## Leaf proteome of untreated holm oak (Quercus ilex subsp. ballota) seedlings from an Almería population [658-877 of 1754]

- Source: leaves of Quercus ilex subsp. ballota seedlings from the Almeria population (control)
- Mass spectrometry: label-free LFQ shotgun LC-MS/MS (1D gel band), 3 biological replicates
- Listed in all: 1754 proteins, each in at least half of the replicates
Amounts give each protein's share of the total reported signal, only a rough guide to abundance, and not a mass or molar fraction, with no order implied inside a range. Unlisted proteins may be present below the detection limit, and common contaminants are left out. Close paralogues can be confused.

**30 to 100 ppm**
Id	Protein name
qilexprot_10438At4g12830AT4g12830/T20K18	qilexprot_10438
qilexprot_10946ychFRibosome-binding	qilexprot_10946
qilexprot_10949RPL550S	qilexprot_10949
qilexprot_11169HPPRHydroxyphenylpyruvate	qilexprot_11169
qilexprot_11273GPP2(DL)-glycerol-3-phosp	qilexprot_11273
qilexprot_11418hxk1Phosphotransferase4.1	qilexprot_11418
qilexprot_11557v1g220742Aldo/keto	qilexprot_11557
qilexprot_11800PPOPolyphenol	qilexprot_11800
qilexprot_11959At4g22300Probable	qilexprot_11959
qilexprot_11996ABCI7Protein	qilexprot_11996
qilexprot_12754eIF4Eukaryotic	qilexprot_12754
qilexprot_13161AGD8Probable	qilexprot_13161
qilexprot_13203FKBP17-3Peptidyl-prolyl	qilexprot_13203
qilexprot_13276efEF-hands-containing	qilexprot_13276
qilexprot_13697hk1Phosphotransferase4.1.	qilexprot_13697
qilexprot_13869sbpSelenium-binding	qilexprot_13869
qilexprot_14704ca1Carbonic	qilexprot_14704
qilexprot_1533sadAShort-chain	qilexprot_1533
qilexprot_15400RAF2Rubisco	qilexprot_15400
qilexprot_15592BnaC05g14800DBnaC05g14800	qilexprot_15592
qilexprot_15991CCSCopper	qilexprot_15991
qilexprot_16208VDE1Violaxanthin	qilexprot_16208
qilexprot_16563CCOMTCaffeoyl-CoA	qilexprot_16563
qilexprot_16570cab1Chlorophyll	qilexprot_16570
qilexprot_17081pkPyruvate	qilexprot_17081
qilexprot_17112PYRDRiboflavin	qilexprot_17112
qilexprot_17159ip1Soluble	qilexprot_17159
qilexprot_17242gpatGlycerol-3-phosphate	qilexprot_17242
qilexprot_17535CXE15Probable	qilexprot_17535
qilexprot_18041ycf65Putative	qilexprot_18041
qilexprot_1861APE1Protein	qilexprot_1861
qilexprot_19452gpatGlycerol-3-phosphate	qilexprot_19452
qilexprot_19801UNE5Protein	qilexprot_19801
qilexprot_19962fftVacuolar	qilexprot_19962
qilexprot_20077PHB1Prohibitin-1	qilexprot_20077
qilexprot_20692ip1Soluble	qilexprot_20692
qilexprot_20838OEP21Outer	qilexprot_20838
qilexprot_21620WHY1Single-stranded	qilexprot_21620
qilexprot_21743achiAcidic	qilexprot_21743
qilexprot_21786CLPP4ATP-dependent	qilexprot_21786
qilexprot_22027h4Histone	qilexprot_22027
qilexprot_22224CCT6AT-complex	qilexprot_22224
qilexprot_22308RAN3GTP-binding	qilexprot_22308
qilexprot_22842CDSP32Chloroplastic	qilexprot_22842
qilexprot_2302fnrFerredoxin--NADP	qilexprot_2302
qilexprot_23203HSP70Heat	qilexprot_23203
qilexprot_23447EFTSElongation	qilexprot_23447
qilexprot_24723PUR5Phosphoribosylformylg	qilexprot_24723
qilexprot_25349SH3P2SH3	qilexprot_25349
qilexprot_25818CLKR273-oxoacyl-[acyl-car	qilexprot_25818
qilexprot_26183PAI1N-(5'-phosphoribosyl)	qilexprot_26183
qilexprot_26523NDPK2Nucleoside	qilexprot_26523
qilexprot_26653aosFatty	qilexprot_26653
qilexprot_27107adkAdenylate	qilexprot_27107
qilexprot_27136AOCAllene	qilexprot_27136
qilexprot_27414ILL4IAA-amino	qilexprot_27414
qilexprot_27643PGSC0003DMG400028255Soul	qilexprot_27643
qilexprot_2833BnaC05g11300DCarboxypeptid	qilexprot_2833
qilexprot_28988ef2Elongation	qilexprot_28988
qilexprot_29307rsgBZIP	qilexprot_29307
qilexprot_29308CXE7CXE	qilexprot_29308
qilexprot_29310RPL950S	qilexprot_29310
qilexprot_29911Os08g0238600Endo-1	qilexprot_29911
qilexprot_30103NRX1Nucleoredoxin	qilexprot_30103
qilexprot_30343gloBPersulfide	qilexprot_30343
qilexprot_30711gnd6-phosphogluconate	qilexprot_30711
qilexprot_31242HPRNADH-dependent	qilexprot_31242
qilexprot_31251pgl6-phosphogluconolacton	qilexprot_31251
qilexprot_31320ccdCarotenoid	qilexprot_31320
qilexprot_31916SUS3Sucrose	qilexprot_31916
qilexprot_32059ACG12Glucose-6-phosphate	qilexprot_32059
qilexprot_32155aldAAldehyde	qilexprot_32155
qilexprot_32700TIGTrigger	qilexprot_32700
qilexprot_32837PGSC0003DMG400011334Simil	qilexprot_32837
qilexprot_32888UMK3UMP-CMP	qilexprot_32888
qilexprot_33040ERDJ3BDnaJ	qilexprot_33040
qilexprot_34032dtc4Dicarboxylate/tricarb	qilexprot_34032
qilexprot_34468ESPEpithiospecifier	qilexprot_34468
qilexprot_34529At2g27280BnaC07g41070D	qilexprot_34529
qilexprot_34833sbpSelenium-binding	qilexprot_34833
qilexprot_34838cycPPIase2.7.13.-	qilexprot_34838
qilexprot_34954maeMalic	qilexprot_34954
qilexprot_35235HEMB1Delta-aminolevulinic	qilexprot_35235
qilexprot_35345BGLU12Beta-glucosidase	qilexprot_35345
qilexprot_36227ENOGENOG3.4.21.68	qilexprot_36227
qilexprot_36427BCCP1Biotin	qilexprot_36427
qilexprot_37345fabG3-ketoacyl-ACP	qilexprot_37345
qilexprot_37393PDF1BPeptide	qilexprot_37393
qilexprot_37538cpc2Guanine	qilexprot_37538
qilexprot_38457psbHPhotosystem	qilexprot_38457
qilexprot_38487grGlutathione	qilexprot_38487
qilexprot_38890TL17Thylakoid	qilexprot_38890
qilexprot_39062GR1IAA-amino	qilexprot_39062
qilexprot_39458ProscProline	qilexprot_39458
qilexprot_3958PUX4Plant	qilexprot_3958
qilexprot_39640fen1Ferritin1.16.3.1GO:00	qilexprot_39640
qilexprot_39889pco101707aPutative	qilexprot_39889
qilexprot_40157dmdB3-isopropylmalate	qilexprot_40157
qilexprot_41115DRT102DNA-damage-repair/t	qilexprot_41115
qilexprot_4135mgp1Male	qilexprot_4135
qilexprot_41788c1pp2-carboxy-D-arabinito	qilexprot_41788
qilexprot_41827lar2Leucoanthocyanidin	qilexprot_41827
qilexprot_41849rbpHeterogeneous	qilexprot_41849
qilexprot_41927ISPE4-diphosphocytidyl-2-	qilexprot_41927
qilexprot_4232ffhFifty-four	qilexprot_4232
qilexprot_42590CAPAdenylyl	qilexprot_42590
qilexprot_4259PPIPeptidylprolyl	qilexprot_4259
qilexprot_43033NAGKAcetylglutamate	qilexprot_43033
qilexprot_44215RPL1150S	qilexprot_44215
qilexprot_44903PPD7PsbP	qilexprot_44903
qilexprot_4497ATCV-type	qilexprot_4497
qilexprot_45101CCAGO:0051781positive	qilexprot_45101
qilexprot_45102PGSC0003DMG400000013Glute	qilexprot_45102
qilexprot_45345ADH2Alcohol	qilexprot_45345
qilexprot_45382GATBGlutamyl-tRNA(Gln)	qilexprot_45382
qilexprot_45495PDIProtein	qilexprot_45495
qilexprot_45546CHLApolipoprotein	qilexprot_45546
qilexprot_46231RPL350S	qilexprot_46231
qilexprot_4677ftsZCell	qilexprot_4677
qilexprot_46803msr1Peptide	qilexprot_46803
qilexprot_47035ND75NADH-ubiquinone	qilexprot_47035
qilexprot_4737TCTPTranslationally-contro	qilexprot_4737
qilexprot_47596COMT1Caffeic	qilexprot_47596
qilexprot_47902At4g10300At4g10300GO:0009	qilexprot_47902
qilexprot_48238WAXYGranule-bound	qilexprot_48238
qilexprot_4849FLXL3Protein	qilexprot_4849
qilexprot_48665AclyATP-citrate	qilexprot_48665
qilexprot_48726At4g35220AT4g35220/F23E12	qilexprot_48726
qilexprot_48869USP1Universal	qilexprot_48869
qilexprot_48918trxAThiol-disulfide	qilexprot_48918
qilexprot_4896aceFBranched-chain	qilexprot_4896
qilexprot_49174gnd6-phosphogluconate	qilexprot_49174
qilexprot_49182toc34Translocase	qilexprot_49182
qilexprot_49402acl2ATP-citrate	qilexprot_49402
qilexprot_49880MSRB1Peptide	qilexprot_49880
qilexprot_50125USP1Universal	qilexprot_50125
qilexprot_50140ftsZCell	qilexprot_50140
qilexprot_5028OEP16Outer	qilexprot_5028
qilexprot_50822ffHFifty-four	qilexprot_50822
qilexprot_51721pkPyruvate	qilexprot_51721
qilexprot_52306resANHL	qilexprot_52306
qilexprot_53092TRR1Thioredoxin	qilexprot_53092
qilexprot_53808CHLPGeranylgeranyl	qilexprot_53808
qilexprot_53822At3g10130Putative	qilexprot_53822
qilexprot_53886Os01g0190000Os01g0190000	qilexprot_53886
qilexprot_54231OEP24BOuter	qilexprot_54231
qilexprot_54638CCT7T-complex	qilexprot_54638
qilexprot_55193APX6Putative	qilexprot_55193
qilexprot_55301porANADPH:protochlorophyl	qilexprot_55301
qilexprot_55369At5g16660Putative	qilexprot_55369
qilexprot_55396T22P22_70Putative	qilexprot_55396
qilexprot_55598IPMSAlpha	qilexprot_55598
qilexprot_56294RPL1050S	qilexprot_56294
qilexprot_57962GEPProbable	qilexprot_57962
qilexprot_58068gloBGlyoxalase	qilexprot_58068
qilexprot_58227PGSC0003DMG400015887Light	qilexprot_58227
qilexprot_58236dapHHexapeptide	qilexprot_58236
qilexprot_59175tcTocopherol	qilexprot_59175
qilexprot_60839rccrRed	qilexprot_60839
qilexprot_61180ARGFOrnithine	qilexprot_61180
qilexprot_61414SDH6Succinate	qilexprot_61414
qilexprot_61490IAP25Protein	qilexprot_61490
qilexprot_61641FTSH6ATP-dependent	qilexprot_61641
qilexprot_61819At4g24930Thylakoid	qilexprot_61819
qilexprot_61846atpHOligomycin	qilexprot_61846
qilexprot_61856pfpIIntracellular	qilexprot_61856
qilexprot_61968HEMCPorphobilinogen	qilexprot_61968
qilexprot_62979MNR1(+)-neomenthol	qilexprot_62979
qilexprot_63030hk1Phosphotransferase2.7.	qilexprot_63030
qilexprot_64237talTransaldolase5.3.1.9	qilexprot_64237
qilexprot_64279cnd41Aspartic	qilexprot_64279
qilexprot_64312At5g48790AT5g48790/K24G6_	qilexprot_64312
qilexprot_64530surESurvival	qilexprot_64530
qilexprot_64653aldhAldehyde	qilexprot_64653
qilexprot_64897At3g15090AT3g15090/K15M2_	qilexprot_64897
qilexprot_65181GLYR1Glyoxylate/succinic	qilexprot_65181
qilexprot_65451msrPeptide-methionine	qilexprot_65451
qilexprot_65521effUbiquitin-conjugating	qilexprot_65521
qilexprot_65541At4g39860N-lysine	qilexprot_65541
qilexprot_66628Fes1AProtein	qilexprot_66628
qilexprot_66840Putative	qilexprot_66840
qilexprot_67300HCF101Fe-S	qilexprot_67300
qilexprot_67417rib5Riboflavin	qilexprot_67417
qilexprot_68596etr1Trans-2-enoyl-CoA	qilexprot_68596
qilexprot_68631garR2-hydroxy-3-oxopropio	qilexprot_68631
qilexprot_6894dapAAspartyl	qilexprot_6894
qilexprot_6917HISN4Imidazole	qilexprot_6917
qilexprot_69707hsp1722.0	qilexprot_69707
qilexprot_69722oxcPutative	qilexprot_69722
qilexprot_70548At4g39970Haloacid	qilexprot_70548
qilexprot_70699infCTranslation	qilexprot_70699
qilexprot_71064sodSuperoxide	qilexprot_71064
qilexprot_71516argGArgininosuccinate	qilexprot_71516
qilexprot_71558nIT4Nitrilase3.5.5.7	qilexprot_71558
qilexprot_72062ap1Aspartic	qilexprot_72062
qilexprot_72601cabChlorophyll	qilexprot_72601
qilexprot_72832DBR2-alkenal	qilexprot_72832
qilexprot_7396PHOS32Universal	qilexprot_7396
qilexprot_74482pabfHistone	qilexprot_74482
qilexprot_76206SEC13BProtein	qilexprot_76206
qilexprot_7669STR16Thiosulfate	qilexprot_7669
qilexprot_76883AH1Glycoside	qilexprot_76883
qilexprot_77575LOC100276044Putative	qilexprot_77575
qilexprot_77736PEX14Peroxisomal	qilexprot_77736
qilexprot_7776HL#2Putative	qilexprot_7776
qilexprot_78020catHCathepsin	qilexprot_78020
qilexprot_78084PPDPyruvate	qilexprot_78084
qilexprot_78261rps930S	qilexprot_78261
qilexprot_78807Sb04g010390Putative	qilexprot_78807
qilexprot_79236DAPB3Dihydrodipicolinate	qilexprot_79236
qilexprot_805ISPD2-C-methyl-D-erythritol	qilexprot_805
qilexprot_8082At5g52840Probable	qilexprot_8082
qilexprot_8286GRXS17Monothiol	qilexprot_8286
qilexprot_8345bchMMagnesium	qilexprot_8345
qilexprot_8513Pss11S	qilexprot_8513
qilexprot_8813icpAActivator	qilexprot_8813
qilexprot_952RBG4Glycine-rich	qilexprot_952
qilexprot_986p69RF1-aminocyclopropane-1-	qilexprot_986
qilexprot_9890PBB1Proteasome	qilexprot_9890
qilexprot_9961BnaA03g53770DBnaA03g53770D	qilexprot_9961